## BT_1314 – Dipeptidyl-peptidase VI in Bacteroides thetaiotaomicron [Q8A860]

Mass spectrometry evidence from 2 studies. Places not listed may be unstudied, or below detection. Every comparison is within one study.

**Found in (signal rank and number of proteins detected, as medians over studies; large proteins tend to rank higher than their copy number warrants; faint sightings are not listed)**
• cultured cells; #1200 of 2000 (1 study)
• cultured cells (Bacteroides thetaiotaomicron with Agathobacter rectalis); #1200 of 2000 (1 study)

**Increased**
• glucose-6-phosphate dehydrogenase (BT1221) deletion vs wild type — outer membrane vesicles from cultures of Bacteroides thetaiotaomicron VPI-5482 — 2-fold (n=5)